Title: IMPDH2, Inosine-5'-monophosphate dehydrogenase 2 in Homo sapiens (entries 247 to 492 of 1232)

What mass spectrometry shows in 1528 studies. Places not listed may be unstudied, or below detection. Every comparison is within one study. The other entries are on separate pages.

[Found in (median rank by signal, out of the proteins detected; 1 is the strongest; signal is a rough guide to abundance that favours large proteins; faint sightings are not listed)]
• SK-MEL-28 cells | no. 380 of 7000 (2 studies, 190 to 560)
• HFFF-TERT fibroblasts | no. 370 of 6900 (2 studies, 320 to 420)
• MAST109 cells | no. 420 of 8700 (1 study)
• MOLM-13 cells | no. 310 of 4800 (4 studies, 180 to 340)
• RD cells | no. 400 of 7700 (2 studies, 360 to 430)
• BT-549 cells | no. 350 of 5900 (4 studies, 280 to 430)
• DU145 cells | no. 360 of 6200 (2 studies, 200 to 520)
• Huh7 cells (Homo sapiens with SARS coronavirus) | no. 370 of 6500 (1 study)
• UT-7 cells | no. 350 of 5900 (1 study)
• RPE1 cells | no. 250 of 3000 (5 studies, 94 to 450)
• HMEC-1 cells | no. 260 of 3300 (1 study)
• brain microvascular endothelial cells | no. 320 of 4900 (5 studies, 240 to 850)
• A549 cells (Homo sapiens with Influenza B virus) | no. 340 of 5300 (1 study)
• CD4+ CAR-T cells | no. 330 of 5100 (1 study)
• ChiPS4 cells | no. 280 of 3900 (1 study)
• VM-Cub-1 cells | no. 230 of 2400 (1 study)
• DKFZ-BT66 cells | no. 350 of 5700 (1 study)
• trophectoderm-like cells | no. 430 of 8600 (1 study)
• C-33 A cells | no. 170 of 1400 (1 study)
• low-grade serous ovarian carcinoma cell lines | no. 340 of 5500 (1 study)
• osteoblasts | no. 390 of 7100 (1 study)
• HFFF-TERT fibroblasts (Homo sapiens with Vaccinia virus) | no. 390 of 6900 (2 studies, 320 to 460)
• BT-474 cells | no. 360 of 5800 (4 studies, 230 to 580)
• SUP-T1 cells | no. 240 of 2700 (2 studies, 220 to 270)
• NCI-H660 cells | no. 460 of 9500 (1 study)
• PL45 cells | no. 240 of 2500 (1 study)
• VCaP cells | no. 370 of 6300 (2 studies, 240 to 510)
• HEK293A cells | no. 310 of 4400 (1 study)
• SK-N-BE(2) cells (Homo sapiens with Human alphaherpesvirus 3) | no. 350 of 5600 (1 study)
• olfactory neuroepithelial cells | no. 260 of 2900 (1 study)
• 786-O cells | no. 190 of 1600 (3 studies, 120 to 360)
• iPSC-derived astrocytes (Homo sapiens with JC polyomavirus) | no. 420 of 7600 (1 study)
• LX-2 cells | no. 410 of 7300 (2 studies, 380 to 440)
• UPMM3 cells | no. 270 of 3200 (1 study)
• A549-hACE2 cells | no. 390 of 6700 (1 study)
• D283 Med cells | no. 470 of 9600 (1 study)
• SK-N-BE(2) cells | no. 390 of 6600 (2 studies, 380 to 400)
• MKN cells | no. 230 of 2200 (1 study)
• iPS cells | no. 280 of 3400 (5 studies, 220 to 320)
• kidney tubular epithelial cells | no. 470 of 9200 (1 study)
• AGS cells | no. 350 of 5300 (3 studies, 310 to 380)
• HSB-2 cells | no. 280 of 3300 (1 study)
• dental pulp stem cells | no. 330 of 4400 (1 study)
• myoblasts | no. 260 of 2700 (2 studies, 180 to 340)
• A549 cells (Homo sapiens with Human adenovirus C serotype 5) | no. 370 of 5600 (1 study)
• Huh7 cells | no. 400 of 6500 (14 studies, middle half 350 to 530)
• GP2d cells | no. 400 of 6200 (1 study)
• dermal lymphatic endothelial cells | no. 340 of 4600 (1 study)
• brain endothelial cells | no. 460 of 8500 (1 study)
• cancer-associated fibroblasts | no. 410 of 6700 (2 studies, 330 to 490)
• SUIT-2 cells | no. 240 of 2300 (2 studies, 180 to 300)
• OMM2.5 cells | no. 290 of 3400 (1 study)
• Hs 766T cells | no. 250 of 2400 (2 studies, 240 to 260)
• MCF7-TR cells | no. 180 of 1300 (1 study)
• A549 cells | no. 400 of 6200 (32 studies, middle half 260 to 540)
• HEK293T cells (Homo sapiens with Human immunodeficiency virus 2) | no. 150 of 820 (1 study)
• iPSC-derived neural stem cells | no. 200 of 1500 (1 study)
• fibroblasts | no. 390 of 5700 (6 studies, 240 to 540)
• MDA-MB-468 cells | no. 380 of 5600 (5 studies, 210 to 400)
• HPAF-II cells | no. 270 of 2700 (3 studies, 250 to 430)
• HepG2 cells | no. 400 of 6000 (20 studies, middle half 330 to 570)
• A549 cells (Homo sapiens with Severe acute respiratory syndrome coronavirus 2) | no. 330 of 4100 (4 studies, 220 to 430)
• MRC-5 cells | no. 310 of 3500 (3 studies, 280 to 780)
• NCI-H2030 cells | no. 390 of 5600 (2 studies, 380 to 400)
• H4 cells | no. 380 of 5100 (1 study)
• RCC4 cells | no. 420 of 6300 (1 study)
• breast cell lines | no. 260 of 2300 (1 study)
• Caki-1 cells | no. 250 of 2200 (3 studies, 140 to 660)
• SH-SY5Y cells | no. 440 of 7100 (16 studies, middle half 370 to 500)
• myoblasts (Homo sapiens with Zika virus) | no. 300 of 3300 (1 study)
• H1688 cells | no. 250 of 2200 (1 study)
• liver sinusoidal endothelial cells | no. 440 of 6800 (1 study)
• endothelial cells | no. 280 of 2700 (2 studies, 240 to 320)
• MNT-1 cells | no. 410 of 5800 (2 studies, 120 to 690)
• BEAS-2B cells | no. 270 of 2500 (3 studies, 240 to 300)
• HT-29 cells | no. 460 of 7100 (6 studies, 200 to 1700)
• HPAC cells | no. 260 of 2400 (3 studies, 160 to 340)
• bone marrow leukemic blasts | no. 250 of 2200 (1 study)
• dermal microvascular endothelial cells | no. 430 of 6500 (1 study)
• BeWo b30 cells | no. 340 of 4000 (1 study)
• Burkitt lymphoma tumor | no. 380 of 4900 (1 study)
• transplanted colon organoids | no. 370 of 4700 (1 study)
• NCI-H929 cells | no. 500 of 8500 (1 study)
• Ramos cells | no. 360 of 4300 (4 studies, 210 to 580)
• midbrain organoids | no. 360 of 4400 (2 studies, 290 to 430)
• GAMG cells | no. 460 of 7000 (2 studies, 250 to 660)
• CHLA-266 cells | no. 290 of 2700 (1 study)
• colon organoids | no. 320 of 3300 (3 studies, 260 to 420)
• iPSC-derived midbrain progenitor cells | no. 450 of 6700 (1 study)
• UPMM2 cells | no. 300 of 3000 (1 study)
• lung microvascular endothelial cells | no. 380 of 4600 (1 study)
• ACHN cells | no. 330 of 3400 (1 study)
• kidney endothelial cells | no. 520 of 8500 (1 study)
• NUGC cells | no. 260 of 2200 (1 study)
• cholangiocytes | no. 480 of 7500 (1 study)
• MCF10A cells | no. 330 of 3400 (11 studies, middle half 260 to 540)
• SK-N-BE(2)-C cells | no. 390 of 4700 (1 study)
• cortical organoids | no. 400 of 4800 (5 studies, 300 to 540)
• iPSC-derived neurons | no. 470 of 6800 (6 studies, 200 to 1300)
• lung endothelial cells | no. 530 of 8500 (1 study)
• OCI-Ly1 cells | no. 520 of 7900 (1 study)
• T cells | no. 360 of 3700 (7 studies, 83 to 910)
• AMO-1 cells | no. 360 of 3900 (2 studies, 130 to 600)
• MCF7 cells | no. 380 of 4200 (36 studies, middle half 270 to 490)
• NBL-S cells | no. 370 of 3900 (1 study)
• SF188 cells | no. 310 of 2800 (1 study)
• A549-ACE2 cells (Homo sapiens with Severe acute respiratory syndrome-related coronavirus) | no. 440 of 5700 (1 study)
• MFM223 and MDA-MB-231 cells | no. 490 of 6900 (1 study)
• Caco-2 cells | no. 400 of 4500 (7 studies, 120 to 1600)
• pluripotent stem cells | no. 440 of 5600 (1 study)
• Calu-3 cells (Homo sapiens with Severe acute respiratory syndrome coronavirus 2) | no. 510 of 7400 (4 studies, 380 to 660)
• LM3 cells | no. 430 of 5300 (1 study)
• aortic smooth muscle cells | no. 430 of 5300 (1 study)
• Flp-In T-REx 293 cells | no. 540 of 8300 (1 study)
• peripheral blood leukocytes | no. 380 of 4100 (1 study)
• prostate tumor orthograft (Homo sapiens with Mus musculus) | no. 330 of 3000 (1 study)
• HCC1937 cells | no. 380 of 4100 (1 study)
• B-ALL cells | no. 260 of 1800 (1 study)
• HMy2.C1R cells | no. 530 of 7700 (1 study)
• colorectal cancer organoids | no. 410 of 4600 (4 studies, 150 to 600)
• hTERT-BJ-5ta fibroblasts | no. 290 of 2300 (1 study)
• fibroblasts (Homo sapiens with Murine respirovirus) | no. 520 of 7300 (1 study)
• QH cells | no. 360 of 3500 (1 study)
• CD4+ T cells | no. 440 of 5200 (4 studies, 270 to 770)
• low-density neutrophils | no. 350 of 3200 (1 study)
• NLF cells | no. 360 of 3600 (1 study)
• PANC-1 and stellate cell co-culture | no. 290 of 2200 (1 study)
• HEK293T cells (Homo sapiens with Human immunodeficiency virus 1) | no. 170 of 800 (1 study)
• Caki-2 cells | no. 280 of 2100 (2 studies, 270 to 300)
• OE19 cells | no. 350 of 3200 (1 study)
• luminal progenitor cells | no. 480 of 5800 (1 study)
• TT cells | no. 560 of 8100 (1 study)
• H1792 cells | no. 340 of 2900 (1 study)
• SU.86.86 cells | no. 560 of 7900 (1 study)
• BT40 cells | no. 430 of 4600 (1 study)
• A673 cells | no. 480 of 5900 (2 studies, 470 to 490)
• leukemic stem/progenitor cells | no. 560 of 7800 (1 study)
• HFFF2 cells | no. 520 of 6700 (1 study)
• mobilized peripheral blood CD34+ cells | no. 580 of 8300 (1 study)
• Hep3B2.1-7 cells | no. 510 of 6600 (1 study)
• induced regulatory T cells | no. 370 of 3500 (1 study)
• epidermis of skin equivalent | no. 380 of 3700 (1 study)
• KM12L4a cells | no. 480 of 5600 (1 study)
• SK-HEP-1 cells | no. 380 of 3600 (1 study)
• Ewing sarcoma cells | no. 550 of 7300 (1 study)
• neural progenitor cells | no. 490 of 5700 (5 studies, 260 to 720)
• SGBS preadipocytes | no. 330 of 2600 (1 study)
• MCF7 and T47D cells | no. 560 of 7400 (1 study)
• SCC61 cells | no. 370 of 3300 (1 study)
• iPSC-derived cardioids | no. 440 of 4600 (1 study)
• UPMD2 cells | no. 370 of 3200 (1 study)
• DKFZ-BT40 cells | no. 490 of 5600 (1 study)
• MKL-1 cells (Homo sapiens with Merkel cell polyomavirus) | no. 410 of 3900 (1 study)
• meibomian gland carcinoma cells | no. 400 of 3800 (1 study)
• HUVEC | no. 510 of 6000 (7 studies, 270 to 620)
• OSU-CLL cells | no. 190 of 840 (1 study)
• Ishikawa cells | no. 490 of 5400 (2 studies, 420 to 550)
• umbilical vein endothelial cells | no. 430 of 4100 (6 studies, 210 to 820)
• liver endothelial cells | no. 620 of 8400 (1 study)
• pericytes | no. 540 of 6500 (1 study)
• blood outgrowth endothelial cells | no. 620 of 8300 (1 study)
• SW1710 cells | no. 340 of 2500 (1 study)
• bronchial epithelial cells (Homo sapiens with Severe acute respiratory syndrome-related coronavirus) | no. 500 of 5400 (1 study)
• SK-BR-3 cells | no. 510 of 5600 (3 studies, 400 to 850)
• HPB-ALL cells | no. 390 of 3200 (1 study)
• pericytes (Homo sapiens with Human immunodeficiency virus 1 with Severe acute respiratory syndrome coronavirus 2) | no. 550 of 6500 (1 study)
• bronchial epithelial cells (Homo sapiens with Severe acute respiratory syndrome coronavirus 2) | no. 500 of 5400 (1 study)
• bone marrow stromal stem cells | no. 420 of 3700 (1 study)
• KM12 cells | no. 510 of 5500 (2 studies, 430 to 590)
• H460 cells | no. 470 of 4800 (2 studies, 420 to 520)
• pluripotent stem cell-derived neurons | no. 440 of 4100 (1 study)
• pancreatic cancer cells | no. 550 of 6300 (3 studies, 220 to 850)
• induced neurons | no. 530 of 5900 (5 studies, 300 to 720)
• mesangial cells | no. 580 of 6800 (1 study)
• pancreatic ductal adenocarcinoma cells | no. 260 of 1400 (1 study)
• neural stem cells | no. 640 of 8400 (2 studies, 570 to 720)
• cultured adipocytes | no. 540 of 6000 (1 study)
• glioblastoma cells | no. 500 of 5000 (6 studies, 280 to 930)
• differentiated neural progenitor cells | no. 540 of 5900 (1 study)
• cardiac endothelial cells | no. 650 of 8400 (1 study)
• stem cell-derived cardiomyocyte aggregates | no. 440 of 4000 (1 study)
• pelvis | no. 520 of 5400 (1 study)
• bone marrow plasma cells | no. 500 of 4900 (2 studies, 420 to 580)
• vertebra bone marrow | no. 530 of 5400 (1 study)
• endothelial colony forming cells | no. 650 of 8300 (1 study)
• bone marrow mesenchymal stem cells | no. 450 of 4000 (3 studies, 190 to 740)
• EBC-1 cells | no. 510 of 5000 (2 studies, 420 to 600)
• trophectoderm stem cells | no. 400 of 3000 (1 study)
• iPSC-derived podocytes | no. 420 of 3400 (1 study)
• embryoid bodies | no. 620 of 7200 (1 study)
• naive B cells | no. 420 of 3300 (2 studies, 260 to 570)
• skin fibroblasts | no. 450 of 3800 (9 studies, middle half 360 to 540)
• bone marrow | no. 450 of 3800 (2 studies, 410 to 490)
• pericytes (Homo sapiens with Severe acute respiratory syndrome coronavirus 2) | no. 590 of 6500 (1 study)
• HD-MB03 cells | no. 480 of 4300 (2 studies, 390 to 570)
• skin organoid epidermis | no. 610 of 7100 (1 study)
• bone marrow mesenchymal progenitor cells | no. 430 of 3500 (1 study)
• intestinal epithelial cell monolayers | no. 540 of 5500 (1 study)
• SU-DIPGXIII cells | no. 380 of 2600 (1 study)
• iPSC-derived astrocytes | no. 610 of 6800 (4 studies, 480 to 1200)
• A-498 cells | no. 540 of 5300 (2 studies, 510 to 570)
• HSMM-C3 cells | no. 480 of 4100 (1 study)
• Huh-7 Lunet cells | no. 380 of 2700 (1 study)
• oocytes | no. 320 of 1900 (1 study)
• ovarian clear cell carcinoma cells | no. 580 of 6100 (1 study)
• astrocytes | no. 470 of 4000 (3 studies, 340 to 1100)
• CD8+ CAR-T cells | no. 600 of 6400 (1 study)
• chronic lymphocytic leukemia cells | no. 460 of 3800 (3 studies, 370 to 740)
• HepAD38 cells | no. 500 of 4400 (1 study)
• pancreatic duct-like organoids | no. 540 of 5200 (2 studies, 530 to 550)
• urothelial cells (Homo sapiens with BK polyomavirus) | no. 650 of 7500 (1 study)
• foreskin fibroblasts | no. 410 of 3000 (3 studies, 310 to 820)
• ARPE-19 cells | no. 610 of 6600 (2 studies, 560 to 660)
• ovarian carcinoma | no. 510 of 4400 (1 study)
• C1R cells | no. 360 of 2200 (1 study)
• Capan-2 cells | no. 380 of 2400 (3 studies, 190 to 410)
• KGN cells | no. 500 of 4100 (3 studies, 360 to 750)
• iPSC-derived endothelial cells | no. 640 of 6700 (1 study)
• Calu-3 cells | no. 670 of 7400 (2 studies, 640 to 710)
• urothelial cells | no. 680 of 7500 (1 study)
• HFF-1 cells | no. 540 of 4700 (4 studies, 500 to 900)
• synovial fibroblasts | no. 500 of 4100 (2 studies, 250 to 750)
• H441 cells | no. 680 of 7600 (3 studies, 380 to 1300)
• fibroblasts (Homo sapiens with human cytomegalovirus) | no. 640 of 6600 (1 study)
• HaCaT cells (Homo sapiens with Human alphaherpesvirus 1) | no. 600 of 5800 (1 study)
• peripheral blood mononuclear cells | no. 610 of 5900 (5 studies, 390 to 790)
• bronchial epithelial cells | no. 480 of 3700 (3 studies, 370 to 830)
• ACH-3P cells | no. 400 of 2600 (1 study)
• THP-1 cells (Homo sapiens with Mycobacterium marinum) | no. 440 of 3100 (1 study)
• SKOV3-IP1 cells | no. 640 of 6300 (1 study)
• peripheral blood leukemia cells | no. 600 of 5600 (3 studies, 470 to 630)
• CuFi-5 cells | no. 490 of 3700 (1 study)
• mesenchymal stem cells | no. 560 of 4800 (4 studies, 350 to 680)
• frontal lobe | no. 440 of 3000 (1 study)
• CFPAC-1 cells | no. 380 of 2200 (2 studies, 380 to 390)
• SCaBER cells | no. 600 of 5400 (1 study)
• colon goblet cells | no. 680 of 6800 (1 study)
• blood neutrophils | no. 510 of 3800 (9 studies, middle half 270 to 570)
• iPSC-derived dopaminergic neurons | no. 770 of 8800 (1 study)
• iPSC-derived skeletal muscle cells | no. 280 of 1200 (1 study)
• alveolar type 2 epithelial cells | no. 420 of 2600 (1 study)
• skin tumor | no. 670 of 6500 (1 study)
• vertebra | no. 630 of 5700 (1 study)
• Huh7 cells (Homo sapiens with Poliovirus) | no. 350 of 1800 (1 study)
• DAOY cells | no. 640 of 5900 (2 studies, 330 to 960)
• iPSC-derived neural stem cells (Homo sapiens with Zika virus) | no. 320 of 1500 (1 study)